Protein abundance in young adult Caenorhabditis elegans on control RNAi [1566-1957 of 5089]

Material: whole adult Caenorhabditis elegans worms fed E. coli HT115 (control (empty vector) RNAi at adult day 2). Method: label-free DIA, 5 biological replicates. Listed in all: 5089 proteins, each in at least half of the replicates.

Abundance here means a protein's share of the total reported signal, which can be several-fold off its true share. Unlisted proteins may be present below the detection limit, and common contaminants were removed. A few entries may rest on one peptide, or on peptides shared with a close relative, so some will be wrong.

1566. arx-7, Actin-related protein 2/3 complex subunit 5 [80 ppm]
1567. elc-1, ELongin C [80 ppm]
1568. C07A12.7, TOM1-like protein 2 [80 ppm]
1569. tomm-22, Mitochondrial import receptor subunit TOM22 homolog [80 ppm]
1570. CELE_Y75B8A.24, 1-phosphatidylinositol 4-kinase [80 ppm]
1571. ral-1, RAL (Ras-related GTPase) homolog [80 ppm]
1572. clec-41, C-type LECtin [80 ppm]
1573. gsk-3, Glycogen synthase kinase-3 [80 ppm]
1574. C34E7.4, GM2 Activator Protein family member [79 ppm]
1575. T01D1.4, Probable inactive acireductone dioxygenase 1 [79 ppm]
1576. pph-5, Serine/threonine-protein phosphatase 5 [79 ppm]
1577. mif-1, MIF (Macrophage migration Inhibitory Factor) related [79 ppm]
1578. pat-2, Integrin alpha pat-2 [79 ppm]
1579. spcs-1, Signal peptidase complex subunit 1 [79 ppm]
1580. prmt-5, Protein arginine N-methyltransferase 5 [79 ppm]
1581. CELE_F54D7.2, EthanolaminePhosphoTransferase 1 homolog [79 ppm]
1582. CELE_F53B6.4, Major sperm protein [79 ppm]
1583. gldi-11, SURF6 homolog gldi-11 [79 ppm]
1584. C48E7.1, Uncharacterized protein [79 ppm]
1585. npp-7, Nuclear Pore complex Protein [79 ppm]
1586. skr-7, Skp1-related protein [79 ppm]
1587. nsf-1, Vesicle-fusing ATPase [79 ppm]
1588. CELE_W04C9.4, Uncharacterized protein [79 ppm]
1589. ttr-17, TransThyretin-Related family domain [79 ppm]
1590. tag-10, DPPIV_N domain-containing protein [78 ppm]
1591. gbf-1, Golgi-specific brefeldin A-resistance guanine nucleotide exchange factor 1 homolog [78 ppm]
1592. unc-98, Zinc finger protein unc-98 [78 ppm]
1593. praf-3, Prenylated Rab Acceptor 1 domain Family [78 ppm]
1594. CELE_F19C7.1, Secreted protein [78 ppm]
1595. cka-1, Choline Kinase A [78 ppm]
1596. mrpl-21, Mitochondrial Ribosomal Protein, Large [78 ppm]
1597. CELE_T07F10.1, Aminopeptidase [78 ppm]
1598. pud-4, Protein Up-regulated in Daf-2(Gf) [78 ppm]
1599. haf-9, HAlF transporter (PGP related) [78 ppm]
1600. Y37D8A.2, Putative phospholipase B-like 1 [78 ppm]
1601. dhs-30, DeHydrogenases, Short chain [78 ppm]
1602. CELE_F46C5.9, WD_REPEATS_REGION domain-containing protein [78 ppm]
1603. ragc-1, RAs-related GTP binding protein C homolog [77 ppm]
1604. act-1/act-3, Actin-1 [77 ppm]
1605. C18A3.3, Probable rRNA-processing protein EBP2 homolog [77 ppm]
1606. ebp-2, Microtubule End Binding Protein [77 ppm]
1607. C16C10.8, Uncharacterized protein C16C10.8 [77 ppm]
1608. dbn-1, DreBriN 1/DreBriN-like (Where Drebrin is from Developmentally REgulated BRaIN protein) family homolog [77 ppm]
1609. sams-4, Probable S-adenosylmethionine synthase 4 [77 ppm]
1610. immt-2, MICOS complex subunit MIC60-2 [77 ppm]
1611. acl-6, Probable glycerol-3-phosphate acyltransferase, mitochondrial [77 ppm]
1612. acp-1, Putative acid phosphatase 1 [77 ppm]
1613. ddi-1, Protein DDI1 homolog 1 [77 ppm]
1614. Y92H12BL.1, Threonylcarbamoyladenosine tRNA methylthiotransferase [77 ppm]
1615. catp-8, Probable manganese-transporting ATPase catp-8 [77 ppm]
1616. CELE_Y54E5A.5, Polysaccharide biosynthesis domain-containing protein [76 ppm]
1617. CELE_F43D9.3, Sec1 family domain-containing protein 1 [76 ppm]
1618. rab-6.1, Ras-related protein rab-6.1 [76 ppm]
1619. cdr-2, CaDmium Responsive [76 ppm]
1620. cht-3, Chitinase-like protein C25A8.4 [76 ppm]
1621. tln-1, FERM domain-containing protein [76 ppm]
1622. CELE_F56D3.1, Apple domain-containing protein [76 ppm]
1623. F07F6.4, Uncharacterized protein F07F6.4 [76 ppm]
1624. CELE_F32A11.1, Mitochondrial import inner membrane translocase subunit Tim21 [76 ppm]
1625. aly-2, Ref/ALY RNA export adaptor family [76 ppm]
1626. nhr-49, Nuclear hormone receptor family member nhr-49 [76 ppm]
1627. npp-13, Nuclear Pore complex Protein [76 ppm]
1628. snf-3, Sodium- and chloride-dependent betaine transporter [76 ppm]
1629. C01B10.3, Endonuclease/exonuclease/phosphatase family protein [76 ppm]
1630. lys-8, LYSozyme [76 ppm]
1631. zwl-1, Protein zwilch homolog [76 ppm]
1632. fgt-1, Facilitated glucose transporter protein 1 [76 ppm]
1633. CELE_Y47G6A.21, DeHydrogenases, Short chain [76 ppm]
1634. trap-3, TRanslocon-Associated Protein [75 ppm]
1635. C12D8.1, K Homology domain-containing protein [75 ppm]
1636. K12H4.3, Ribosome biogenesis protein BRX1 homolog [75 ppm]
1637. tram-1, Translocating chain-associated membrane protein [75 ppm]
1638. sam-10, Single-stranded DNA-binding protein homolog sam-10 [75 ppm]
1639. Y39B6A.33, Ribosome biogenesis protein NOP53 [75 ppm]
1640. ttr-30, TransThyretin-Related family domain [75 ppm]
1641. CELE_T12D8.10, BolA family protein [75 ppm]
1642. CELE_W01A11.1, Epoxide hydrolase [75 ppm]
1643. unc-44, AO66 ankyrin [75 ppm]
1644. plk-1, Serine/threonine-protein kinase plk-1 [75 ppm]
1645. lcmt-1, Leucine carboxyl methyltransferase 1 [75 ppm]
1646. sup-26, SUPpressor [74 ppm]
1647. epg-3, Ectopic P granules protein 3 [74 ppm]
1648. drr-2, Dietary Restriction Response (WT but not eat-2 lifespan increased) [74 ppm]
1649. aprt-1, Adenine phosphoribosyltransferase [74 ppm]
1650. elo-3, Putative fatty acid elongase 3 [74 ppm]
1651. CELE_F58B4.5, CHK kinase-like domain-containing protein [74 ppm]
1652. CELE_T28H10.3, legumain [74 ppm]
1653. nubp-1, Cytosolic Fe-S cluster assembly factor NUBP1 homolog [74 ppm]
1654. B0511.6, ATP-dependent RNA helicase [74 ppm]
1655. lim-9, LIM domain family [74 ppm]
1656. egl-4, cGMP-dependent protein kinase egl-4 [74 ppm]
1657. mex-5, Zinc finger protein mex-5 [74 ppm]
1658. F54D5.7, Probable glutaryl-CoA dehydrogenase, mitochondrial [74 ppm]
1659. cle-1, CLE-1C protein [74 ppm]
1660. ttr-45, TransThyretin-Related family domain [74 ppm]
1661. dhrs-4, Dehydrogenase/reductase SDR family member 4 [74 ppm]
1662. C29E4.12, Protein FMC1 homolog [73 ppm]
1663. CELE_F40A3.6, Uncharacterized protein [73 ppm]
1664. eps-8, EPS (Human endocytosis) related [73 ppm]
1665. dhs-11, DeHydrogenases, Short chain [73 ppm]
1666. C30G12.2, DeHydrogenases, Short chain [73 ppm]
1667. rfc-3, RFC (DNA replication factor) family [73 ppm]
1668. pph-6, Serine/threonine-protein phosphatase 6 catalytic subunit [73 ppm]
1669. F22B5.10, Calcium load-activated calcium channel homolog [73 ppm]
1670. hsr-9, Protein hsr-9 [72 ppm]
1671. dhod-1, Dihydroorotate dehydrogenase (quinone), mitochondrial [72 ppm]
1672. ttr-14, TransThyretin-Related family domain [72 ppm]
1673. C36B1.13, Transmembrane protein [72 ppm]
1674. dpm-3, Probable dolichol-phosphate mannosyltransferase subunit 3 [72 ppm]
1675. CELE_D2092.4, Thioredoxin domain-containing protein [72 ppm]
1676. mlc-7, Myosin Light Chain [72 ppm]
1677. CELE_Y44E3A.4, SH3 domain-containing protein [72 ppm]
1678. CELE_W09D10.1, Arf-GAP domain-containing protein [72 ppm]
1679. hint-1, Histidine triad nucleotide-binding protein 1 [72 ppm]
1680. gpi-1, Glucose-6-phosphate isomerase [71 ppm]
1681. rrp-1, Ribosomal RNA processing protein 1 homolog [71 ppm]
1682. acs-17, Fatty Acid CoA Synthetase family [71 ppm]
1683. CELE_F17C8.9, Aspartate dehydrogenase domain-containing protein [71 ppm]
1684. rpb-12, RNA Polymerase II (B) subunit [71 ppm]
1685. dig-1, Mesocentin [71 ppm]
1686. cysl-1, Cysteine synthase 1 [71 ppm]
1687. fnta-1, FarNesylTransferase, Alpha subunit [71 ppm]
1688. idhg-2, Isocitrate dehydrogenase [71 ppm]
1689. mek-1, Dual specificity mitogen-activated protein kinase kinase mek-1 [71 ppm]
1690. fpn-1.1, FerroPortiN [71 ppm, seen in 4 of 5]
1691. CELE_F40G9.17, 26S proteasome non-ATPase regulatory subunit 10 [71 ppm]
1692. CELE_T28F4.5, Mammalian cell Death Associated Protein related [71 ppm]
1693. B0280.9, U3 small nucleolar RNA-associated protein 18 homolog [71 ppm]
1694. let-418, Protein let-418 [71 ppm]
1695. sart-3, Spliceosome associated factor 3, U4/U6 recycling protein [70 ppm]
1696. prx-14, PeRoXisome assembly factor [70 ppm]
1697. kgb-1, GLH-binding kinase 1 [70 ppm]
1698. CELE_W03F9.10, PSP proline-rich domain-containing protein [70 ppm]
1699. CELE_F10C2.5, alpha-1,2-Mannosidase [70 ppm, seen in 4 of 5]
1700. CELE_F49C12.9, UBA domain-containing protein [70 ppm]
1701. grd-3, GRounDhog (Hedgehog-like family) [70 ppm]
1702. uba-2, SUMO-activating enzyme subunit uba-2 [70 ppm]
1703. nono-1, NONO (Conserved nuclear protein, aka PSF) homolog [70 ppm]
1704. dhs-19, DeHydrogenases, Short chain [70 ppm]
1705. sec-23, Yeast SEC homolog [70 ppm]
1706. npp-10, Nuclear pore complex protein Nup98-Nup96 [70 ppm]
1707. edc-3, Yeast Enhancer of DeCapping homolog [70 ppm]
1708. CELE_Y37A1B.5, Methanethiol oxidase [70 ppm]
1709. dnc-3, DyNactin Complex component [70 ppm]
1710. cpna-2, Copine family protein 2 [70 ppm]
1711. CELE_F23H11.5, Deltamethrin resistance protein prag01 domain-containing protein [70 ppm]
1712. tbcb-1, Tubulin-specific chaperone B [70 ppm]
1713. C24B9.3, VWFA domain-containing protein [70 ppm]
1714. arx-3, ARp2/3 compleX component [69 ppm]
1715. nck-1, NCK (Non-Catalytic region of tyrosine Kinase) adaptor protein family [69 ppm]
1716. prdh-1, Proline dehydrogenase 1, mitochondrial [69 ppm]
1717. CELE_F55A11.1, EF-hand domain-containing protein [69 ppm]
1718. tni-1, Troponin I 1 [69 ppm]
1719. adr-1, A-to-I RNA editing regulator adr-1 [69 ppm]
1720. unc-32, V-type proton ATPase 116 kDa subunit a 1 [69 ppm]
1721. CELE_T28C6.7, Kinesin motor domain-containing protein [69 ppm]
1722. str-176, Seven TM Receptor [69 ppm]
1723. pno-1, RNA-binding protein pno-1 [69 ppm]
1724. C14B9.2, Probable protein disulfide-isomerase A4 [69 ppm]
1725. lbp-4, Fatty acid-binding protein homolog 4 [69 ppm]
1726. lis-1, Lissencephaly-1 homolog [69 ppm]
1727. mtx-2, Metaxin-2 homolog [69 ppm]
1728. R09H10.3, Probable 5-hydroxyisourate hydrolase R09H10.3 [69 ppm]
1729. C29F7.2, CHK kinase-like domain-containing protein [69 ppm]
1730. rfc-2, RFC (DNA replication factor) family [68 ppm]
1731. sptl-3, Serine palmitoyltransferase 3 [68 ppm]
1732. C08F8.9, Uncharacterized protein [68 ppm]
1733. cfim-1, Cleavage Factor IM (CFIm) homolog [68 ppm]
1734. CELE_E04F6.9, Periplasmic protein [68 ppm]
1735. swsn-1, SWI/SNF nucleosome remodeling complex component [68 ppm]
1736. C01B10.8, Methyltransferase domain-containing protein [68 ppm]
1737. dsc-4, Microsomal triglyceride transfer protein homolog [68 ppm]
1738. C34B2.8, NADH dehydrogenase [ubiquinone] 1 alpha subcomplex subunit 13 [68 ppm]
1739. C55A6.6, DeHydrogenases, Short chain [68 ppm]
1740. unc-85, Probable histone chaperone asf-1 [68 ppm]
1741. lsm-6, LSM Sm-like protein [68 ppm]
1742. C44B7.11, Putative endoplasmic reticulum metallopeptidase 1-B [68 ppm]
1743. CELE_W10C8.5, arginine kinase [68 ppm]
1744. pcp-3, Prolyl Carboxy Peptidase like [67 ppm]
1745. CELE_Y41D4A.5, Protein-tyrosine-phosphatase [67 ppm]
1746. ver-3, Tyrosine-protein kinase receptor ver-3 [67 ppm]
1747. rpb-8, Probable DNA-directed RNA polymerases I, II, and III subunit RPABC3 [67 ppm]
1748. CELE_T06E4.8, Intrinsically Disordered Protein, class C [67 ppm]
1749. npp-1, Nuclear Pore complex Protein [67 ppm]
1750. tsfm-1, Elongation factor Ts, mitochondrial [67 ppm]
1751. comt-3, Catechol-O-MethylTransferase family [67 ppm]
1752. unc-43, Calcium/calmodulin-dependent protein kinase type II [67 ppm]
1753. tdo-2, Tryptophan 2,3-dioxygenase [67 ppm]
1754. C14H10.3, Pyridoxal-dependent decarboxylase domain-containing protein 1 [67 ppm]
1755. tin-13, Mitochondrial import inner membrane translocase subunit tim-13 [67 ppm]
1756. srp-2, Serpin domain-containing protein [67 ppm]
1757. mat-3, Cell division cycle protein 23 homolog [67 ppm]
1758. CELE_F54D5.12, D-2-hydroxyglutarate dehydrogenase, mitochondrial [67 ppm]
1759. Y45G12B.3, L-2-hydroxyglutarate dehydrogenase, mitochondrial [67 ppm]
1760. CELE_R02F2.9, Large ribosomal subunit protein mL62 [67 ppm]
1761. pfd-4, Probable prefoldin subunit 4 [67 ppm]
1762. glh-2, ATP-dependent RNA helicase glh-2 [66 ppm]
1763. ptr-21, PaTched Related family [66 ppm]
1764. cee-1, Conserved Edge Expressed protein [66 ppm]
1765. CELE_F09F7.4, 3-hydroxyisobutyryl-CoA hydrolase, mitochondrial [66 ppm]
1766. ccar-1, CCAR1 homolog [66 ppm]
1767. rnp-1, RNA-binding protein rnp-1 [66 ppm]
1768. ykt-6, YKT6 (Yeast v-SNARE) homolog [66 ppm]
1769. col-160, COLlagen [66 ppm]
1770. zbp-1, Zipcode Binding Protein homolog [66 ppm]
1771. F44B9.8, Probable replication factor C subunit 5 [66 ppm]
1772. cul-2, Cullin-2 [66 ppm]
1773. CELE_ZK742.3, NADH:flavin oxidoreductase/NADH oxidase N-terminal domain-containing protein [66 ppm]
1774. CELE_Y69E1A.5, Phosphatidylethanolamine-binding protein [66 ppm]
1775. CELE_F53H4.2, DUF19 domain-containing protein [66 ppm]
1776. raga-1, RAs-related GTP-binding protein A [65 ppm]
1777. F15G9.1, Uncharacterized protein F15G9.1 [65 ppm]
1778. CELE_F49D11.10, WD_REPEATS_REGION domain-containing protein [65 ppm]
1779. CELE_F19C7.5, Uncharacterized protein [65 ppm]
1780. rsp-4, Probable splicing factor, arginine/serine-rich 4 [65 ppm]
1781. dnj-21, Mitochondrial import inner membrane translocase subunit TIM14 [65 ppm]
1782. CELE_Y57A10A.13, 3'-5' exonuclease domain-containing protein [65 ppm]
1783. dcn-1, Defective in cullin neddylation protein 1 [65 ppm]
1784. C35A5.8, Exportin-7 [65 ppm]
1785. CELE_Y38F2AR.12, 5-oxoprolinase [65 ppm]
1786. CELE_T20D3.6, HIG1 domain-containing protein [65 ppm]
1787. epn-1, EPsiN (Endocytic protein) homolog [65 ppm]
1788. prp-21, Pre-RNA processing 21 [65 ppm]
1789. Y39G10AR.9, WD_REPEATS_REGION domain-containing protein [65 ppm]
1790. CELE_T08A11.2, Splicing factor 3B subunit 1 domain-containing protein [65 ppm]
1791. ptps-1, Putative 6-pyruvoyl tetrahydrobiopterin synthase [65 ppm]
1792. C25H3.9, NADH dehydrogenase [ubiquinone] 1 beta subcomplex subunit 5, mitochondrial [65 ppm]
1793. dhs-14, DeHydrogenases, Short chain [65 ppm]
1794. retr-1, Retrotransposon-like protein 1 [64 ppm]
1795. CELE_R12E2.13, MIR domain-containing protein [64 ppm]
1796. col-93, COLlagen [64 ppm]
1797. CELE_ZC410.5, Transmembrane protein [64 ppm]
1798. aly-3, Ref/ALY RNA export adaptor family [64 ppm]
1799. puf-5, Pumilio domain-containing protein 5 [64 ppm]
1800. dhs-20, DeHydrogenases, Short chain [64 ppm]
1801. F35C8.5, Cholesterol 25-hydroxylase-like protein [64 ppm]
1802. rad-23, UV excision repair protein RAD23 [64 ppm]
1803. mtrr-1, Methionine synthase reductase [64 ppm]
1804. gop-3, SAM50-like protein gop-3 [64 ppm]
1805. Y104H12D.3, sphinganine-1-phosphate aldolase [64 ppm]
1806. ttr-2, Transthyretin-like protein 2 [63 ppm]
1807. sur-6, Serine/threonine-protein phosphatase 2A regulatory subunit sur-6 [63 ppm]
1808. tbh-1, Tyramine beta-hydroxylase [63 ppm]
1809. vps-28, Vacuolar protein sorting-associated protein 28 homolog [63 ppm]
1810. cdkr-3, CDK5RAP3 protein homolog [63 ppm]
1811. C39D10.7, Chitin-binding type-2 domain-containing protein [63 ppm]
1812. pqn-27, Prion-like-(Q/N-rich)-domain-bearing protein [63 ppm]
1813. cyp-35c1, CYtochrome P450 family [63 ppm]
1814. CELE_Y106G6H.14, Osteoclast-stimulating factor 1 [63 ppm]
1815. rab-18, Ras-related protein Rab-18 [63 ppm]
1816. CELE_Y25C1A.13, Delta(3,5)-Delta(2,4)-dienoyl-CoA isomerase, mitochondrial [63 ppm]
1817. lsm-8, LSM Sm-like protein [63 ppm]
1818. cdr-6, CaDmium Responsive [63 ppm]
1819. npp-15, Nuclear pore complex protein 15 [62 ppm]
1820. CELE_F55F8.2, ATP-dependent RNA helicase [62 ppm]
1821. CELE_F41G3.6, DUF2013 domain-containing protein [62 ppm]
1822. pph-4.1, Serine/threonine-protein phosphatase 4 catalytic subunit 1 [62 ppm]
1823. clec-1, C-type LECtin [62 ppm]
1824. CELE_H06I04.3, Putative rRNA methyltransferase [62 ppm]
1825. arl-1, ADP-ribosylation factor-like protein 1 [62 ppm]
1826. sac-1, SAC1 PIP phosphatase (Yeast Suppressor of ACtin) homolog [62 ppm]
1827. imb-1, IMportin Beta family [62 ppm]
1828. timm-23, Translocase, Inner Mitochondrial Membrane [62 ppm]
1829. mrpl-37, Mitochondrial Ribosomal Protein, Large [62 ppm]
1830. CELE_K08D8.6, CUB-like domain-containing protein [62 ppm]
1831. eppl-1, Ethanolamine-phosphate phospho-lyase homolog 1 [62 ppm]
1832. rhr-1, RH (Rhesus) antigen Related [62 ppm]
1833. let-413, Protein Scribble homolog let-413 [62 ppm]
1834. ttc-36, Tetratricopeptide repeat protein 36 [62 ppm]
1835. Y45G12B.2, Zinc finger protein-like 1 homolog [62 ppm]
1836. CELE_Y45G5AL.1, Late endosomal/lysosomal adaptor and MAPK and MTOR activator 1 [61 ppm]
1837. CELE_F39B2.3, 15-oxoprostaglandin 13-reductase [61 ppm]
1838. T26G10.1, Putative ATP-dependent RNA helicase T26G10.1 [61 ppm]
1839. ndus-8, Probable NADH dehydrogenase [ubiquinone] iron-sulfur protein 8, mitochondrial [61 ppm]
1840. mop-25.2, MO25-like protein 2 [61 ppm]
1841. K11H12.1, Putative bolA-like protein K11H12.1 [61 ppm]
1842. hmg-11, HMG [61 ppm]
1843. ran-5, Associated with RAN (Nuclear import/export) function [61 ppm]
1844. ttr-8, TransThyretin-Related family domain [61 ppm]
1845. skr-4, SKp1 Related (Ubiquitin ligase complex component) [61 ppm]
1846. CELE_T19B10.2, DUF19 domain-containing protein [61 ppm]
1847. fkb-3, Peptidyl-prolyl cis-trans isomerase [61 ppm]
1848. dod-23, Downstream Of DAF-16 (Regulated by DAF-16) [61 ppm]
1849. rsp-5, Probable splicing factor, arginine/serine-rich 5 [61 ppm]
1850. C50F2.3, Pre-mRNA-splicing factor SYF1 [61 ppm]
1851. CELE_Y54H5A.1, Glutamate-rich WD repeat-containing protein 1 [61 ppm]
1852. CELE_Y37E3.11, ethanolamine-phosphate cytidylyltransferase [61 ppm]
1853. nprt-1, Nicotinate phosphoribosyltransferase [61 ppm]
1854. ckc-1, Choline Kinase C [61 ppm]
1855. CELE_Y71G12B.10, hydroxymethylglutaryl-CoA lyase [61 ppm]
1856. gfat-1, Glutamine-Fructose 6-phosphate AminoTransferase homolog [61 ppm]
1857. C39D10.8, DUF4440 domain-containing protein [61 ppm]
1858. emb-4, Intron-binding protein aquarius [61 ppm]
1859. CELE_F39H2.3, Aminomethyltransferase folate-binding domain-containing protein [61 ppm]
1860. elpc-2, ELongator complex Protein Component [61 ppm]
1861. mrpl-45, Large ribosomal subunit protein mL45 [61 ppm]
1862. CELE_Y53C12B.1, U3 small nucleolar RNA-associated protein 13 C-terminal domain-containing protein [61 ppm]
1863. mrps-14, Small ribosomal subunit protein uS14m [61 ppm]
1864. arx-1, Actin-related protein 3 [61 ppm]
1865. sec-22, Yeast SEC homolog [61 ppm]
1866. pqn-53, Prion-like-(Q/N-rich)-domain-bearing protein [61 ppm]
1867. xpo-1, EXPOrtin (Nuclear export receptor) [60 ppm]
1868. srp-1, Serine or cysteine protease inhibitor [60 ppm]
1869. egg-1, LDL receptor repeat-containing protein egg-1 [60 ppm]
1870. CELE_F10A3.17, DUF38 domain-containing protein [60 ppm]
1871. nxt-1, NTF2-related export protein [60 ppm]
1872. C33F10.14, Protein HTATIP2 [60 ppm]
1873. CELE_Y47H9C.7, Translation initiation factor eIF2B subunit beta [60 ppm]
1874. CELE_ZK1098.11, Protein NATD1 [60 ppm]
1875. hpo-6, CUB_2 domain-containing protein [60 ppm]
1876. F37F2.2, Probable signal recognition particle 19 kDa protein [60 ppm]
1877. CELE_F17E9.4, TransThyretin-Related family domain [60 ppm]
1878. rhi-1, Probable rho GDP-dissociation inhibitor [60 ppm]
1879. CELE_F08F8.7, Ribulose-phosphate 3-epimerase [60 ppm]
1880. CELE_Y54H5A.2, Protein HGH1 homolog [60 ppm]
1881. vps-2, Related to yeast Vacuolar Protein Sorting factor [60 ppm]
1882. vha-19, V-type proton ATPase subunit S1 [59 ppm]
1883. hmg-3, FACT complex subunit ssrp1-B [59 ppm]
1884. CELE_Y57A10A.26, GST N-terminal domain-containing protein [59 ppm]
1885. rnr-2, Ribonucleoside-diphosphate reductase small chain [59 ppm]
1886. K07C11.7, UPF0046 protein K07C11.7 [59 ppm]
1887. ath-1, Acyl protein THioesterase family [59 ppm]
1888. CELE_Y76B12C.3, Selenoprotein F [59 ppm]
1889. CELE_Y73C8B.3, AB hydrolase-1 domain-containing protein [59 ppm]
1890. inx-5, Innexin-5 [59 ppm]
1891. air-1, Aurora/Ipl1 Related kinase [59 ppm]
1892. mrps-15, Small ribosomal subunit protein uS15m [59 ppm]
1893. CELE_Y111B2A.2, Mitochondrial cytochrome c oxidase subunit VIc/VIIs domain-containing protein [59 ppm]
1894. spat-2, Suppressor of PAr-Two defect [59 ppm]
1895. szy-2, Suppressor of ZYg-1 [59 ppm]
1896. ubc-12, NEDD8-conjugating enzyme ubc-12 [59 ppm]
1897. ric-8, Chaperone ric-8 [59 ppm]
1898. cpn-4, Calponin-homology (CH) domain-containing protein [59 ppm]
1899. tin-44, Probable mitochondrial import inner membrane translocase subunit tin-44 [59 ppm]
1900. CELE_F38A1.8, SRP54-type proteins GTP-binding domain-containing protein [59 ppm]
1901. CELE_F40F8.5, Expressed conserved protein [59 ppm]
1902. B0564.2, Fe2OG dioxygenase domain-containing protein [59 ppm]
1903. CELE_F48E8.3, fumarate reductase (NADH) [58 ppm]
1904. pinn-4, ParvulIN of Nematode [58 ppm]
1905. CELE_R148.3, DUF2846 domain-containing protein [58 ppm]
1906. CELE_M05D6.6, TAil-Anchored Protein [58 ppm]
1907. mppb-1, Mitochondrial-processing peptidase subunit beta [58 ppm]
1908. snx-1, Sorting NeXin [58 ppm]
1909. epg-4, Ectopic P granules protein 4 [58 ppm]
1910. ncx-2, Na/Ca eXchangers [58 ppm]
1911. CELE_Y53G8AR.9, C3H1-type domain-containing protein [58 ppm]
1912. mppa-1, Mitochondrial-processing peptidase subunit alpha [58 ppm]
1913. gut-2, U6 snRNA-associated Sm-like protein LSm2 [58 ppm]
1914. CELE_Y54G11A.7, Tetratricopeptide repeat protein 38 [58 ppm]
1915. tcer-1, TransCription Elongation Regulator homolog [58 ppm]
1916. kcc-1, K+/Cl-Cotransporter [58 ppm]
1917. cpi-1, Cystatin cpi-1 [58 ppm]
1918. acs-22, Fatty Acid CoA Synthetase family [58 ppm]
1919. gop-2, GPN-loop GTPase 1 [58 ppm]
1920. CELE_T04C12.11, LITAF domain-containing protein [58 ppm]
1921. CELE_K09H11.1, Acyl-CoA dehydrogenase family member 11 [58 ppm]
1922. C17H12.8, CUB-like domain-containing protein [58 ppm]
1923. CELE_F52C12.6, non-specific serine/threonine protein kinase [57 ppm]
1924. far-3, Fatty Acid/Retinol binding protein [57 ppm]
1925. paf-2, Platelet-activating factor acetylhydrolase homolog 2 [57 ppm]
1926. xpo-2, EXPOrtin (Nuclear export receptor) [57 ppm]
1927. CELE_F01F1.15, DUF3456 domain-containing protein [57 ppm]
1928. mrps-7, Small ribosomal subunit protein uS7m [57 ppm]
1929. nxf-1, Nuclear RNA export factor 1 [57 ppm]
1930. cdd-2, CytiDine Deaminase [57 ppm]
1931. mrps-10, Small ribosomal subunit protein uS10m [57 ppm]
1932. msi-1, RNA-binding protein Musashi homolog 1 [57 ppm]
1933. CELE_R04B5.5, Sorbitol dehydrogenase [57 ppm]
1934. ifd-1, Intermediate filament protein ifd-1 [57 ppm]
1935. kmo-1, Kynurenine 3-monooxygenase [57 ppm]
1936. C49C3.4, EGF-like domain-containing protein [57 ppm]
1937. CELE_Y54G2A.45, Fungal lipase-type domain-containing protein [56 ppm]
1938. ltah-1.1, Aminopeptidase ltah-1.1 [56 ppm]
1939. lact-1, Beta-LACTamase domain containing [56 ppm]
1940. clp-7, CaLPain family [56 ppm]
1941. ile-2, Intracellular LEctin [56 ppm]
1942. trm-1, tRNA (guanine(26)-N(2))-dimethyltransferase [56 ppm]
1943. rsa-2, Regulator of spindle assembly protein 2 [56 ppm]
1944. pgp-2, P-GlycoProtein related [56 ppm]
1945. rnp-2, RNP (RRM RNA binding domain) containing [56 ppm]
1946. CELE_F55B11.1, xanthine dehydrogenase [56 ppm]
1947. cyk-7, Cytokinesis defective protein 7 [56 ppm]
1948. npp-8, Nuclear Pore complex Protein [56 ppm]
1949. ugt-47, Putative UDP-glucuronosyltransferase ugt-47 [56 ppm]
1950. CELE_ZK105.1, T20D4.11-like domain-containing protein [56 ppm]
1951. nol-16, Nucleolar protein 16 [56 ppm]
1952. msp-78, Major sperm protein 78 [56 ppm]
1953. stam-1, Signal transducing adapter molecule 1 [56 ppm]
1954. glh-4, ATP-dependent RNA helicase glh-4 [56 ppm]
1955. upp-1, Uridine and thymidine phosphorylase [56 ppm]
1956. CELE_Y23H5B.5, U3 small nucleolar RNA-associated protein 15 homolog [56 ppm]
1957. rrsr-1, Ribosome biogenesis regulatory protein homolog [56 ppm]